**PHB domain-containing protein (PHB2), Cavia porcellus**

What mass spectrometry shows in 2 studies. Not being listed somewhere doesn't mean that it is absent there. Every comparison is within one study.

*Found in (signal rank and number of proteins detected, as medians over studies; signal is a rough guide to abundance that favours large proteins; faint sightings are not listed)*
* retina — no. 350 of 6600 (1 study)
* sclera — no. 400 of 6100 (1 study)
* cochlea — no. 210 of 1300 (1 study)
* choroid — no. 620 of 6700 (1 study)